Cricetulus griseus Nsfl1c – NSFL1 cofactor p47

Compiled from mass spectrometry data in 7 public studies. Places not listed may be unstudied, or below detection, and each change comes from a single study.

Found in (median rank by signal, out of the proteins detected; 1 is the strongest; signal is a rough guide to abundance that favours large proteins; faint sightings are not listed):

CHO cells | rank 57 of 1100 (1 study)
CHO-K1 cells | rank 120 of 3000 (5 studies, 42 to 230)
CHO-K1GS cells | rank 440 of 4700 (1 study)

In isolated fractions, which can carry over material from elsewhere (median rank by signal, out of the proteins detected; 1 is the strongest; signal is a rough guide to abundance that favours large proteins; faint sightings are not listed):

CHO cells, culture medium | rank 96 of 1400 (1 study)
CHO-K1 cells, microvesicles | rank 53 of 300 (1 study)

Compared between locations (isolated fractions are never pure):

small extracellular vesicles vs microvesicles, logarithmic phase [Cricetulus griseus CHO-K1 cells]: 5.2x lower (n=2)